== BROX, BRO1 domain and CAAX motif containing, Sus scrofa [A0A287AAM4] ==

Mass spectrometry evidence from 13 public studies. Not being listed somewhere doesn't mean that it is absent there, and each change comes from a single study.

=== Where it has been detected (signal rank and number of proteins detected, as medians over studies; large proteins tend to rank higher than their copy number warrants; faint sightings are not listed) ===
• jejunum: no. 1300 of 3500 (1 study)
• cecum: no. 1600 of 3500 (1 study)
• oocytes: no. 1200 of 1700 (1 study)
• distal colon: no. 1800 of 3200 (1 study)
• skeletal muscle: no. 1800 of 3000 (1 study)
• pancreas: no. 2800 of 6500 (2 studies, 2700 to 2800)
• anterior pituitary cells: no. 2800 of 6400 (1 study)
• cerebral cortex: no. 2400 of 4600 (1 study)
• proximal colon: no. 2200 of 3500 (1 study)
• pancreatic ductal organoids: no. 3400 of 8300 (1 study)
• heart left ventricle: no. 2200 of 3500 (1 study)
• endometrium: no. 3000 of 5100 (1 study)
• liver: no. 3200 of 5600 (1 study)
• longissimus dorsi muscle: no. 3100 of 5100 (1 study)
• caudate nucleus: no. 3400 of 5100 (1 study)

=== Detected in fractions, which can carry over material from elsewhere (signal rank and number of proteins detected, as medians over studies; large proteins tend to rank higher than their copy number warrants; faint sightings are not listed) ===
• seminal plasma, extracellular vesicles: no. 460 of 1800 (1 study)

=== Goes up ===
• longissimus dorsi muscle of small-body Lijiang pigs; 6 months vs 0 months old, small-body Lijiang pigs: 2-fold (n=3)